## PURA, Purine rich element binding protein A, Canis lupus

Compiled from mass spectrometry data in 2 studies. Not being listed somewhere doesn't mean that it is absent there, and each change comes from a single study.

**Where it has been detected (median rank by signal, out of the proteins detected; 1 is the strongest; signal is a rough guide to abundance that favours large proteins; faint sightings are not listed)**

• MDCK cells (Canis lupus familiaris with Influenza A virus) | rank 830 of 1300 (1 study)
• SI-6 cells (Canis lupus familiaris with Influenza A virus) | rank 890 of 1300 (1 study)
• endothelial colony-forming cells | rank 3100 of 7200 (1 study)